== Lysophosphatidylcholines in retinal pigment epithelium after Pnpla6 deletion in mice ==

PNPLA6, also called neuropathy target esterase, is a phospholipase that removes acyl chains from phosphatidylcholine and lysophosphatidylcholine, so its loss would be expected to raise lysophosphatidylcholine levels. Its loss in humans is linked to retinitis pigmentosa with neurodegeneration. Pnpla6 flox/flox mice carrying a ubiquitous CAG-CreER transgene were given tamoxifen to delete the gene, and CreER-negative mice served as controls. Retinal pigment epithelium was then dissected, and its lysophosphatidylcholine species were quantified by targeted LC-MS/MS. Contrary to that expectation, several species were lower after deletion and none were higher.

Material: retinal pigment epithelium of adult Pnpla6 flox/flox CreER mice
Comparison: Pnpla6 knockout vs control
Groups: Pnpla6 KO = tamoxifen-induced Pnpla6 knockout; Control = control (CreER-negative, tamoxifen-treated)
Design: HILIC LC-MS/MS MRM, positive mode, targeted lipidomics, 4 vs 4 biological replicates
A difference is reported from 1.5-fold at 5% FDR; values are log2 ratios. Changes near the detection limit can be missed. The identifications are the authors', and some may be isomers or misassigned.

Of 9 compounds compared, none was higher and 4 lower in “Pnpla6 KO” than in “Control”.

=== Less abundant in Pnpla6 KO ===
LPC 22:6  -1.0, 4/4 agree
LPC 20:4  -0.7, 4/4 agree
LPC 22:5  -0.7, 4/4 agree
LPC 18:1  -0.6, 4/4 agree

The species that fall most are polyunsaturated: LPC 22:6, LPC 20:4 and LPC 22:5, along with LPC 18:1. The CAG-driven deletion acts throughout the body rather than only in the pigment epithelium, so some of these changes could reflect effects in other tissues. The study measured the LPC class alone.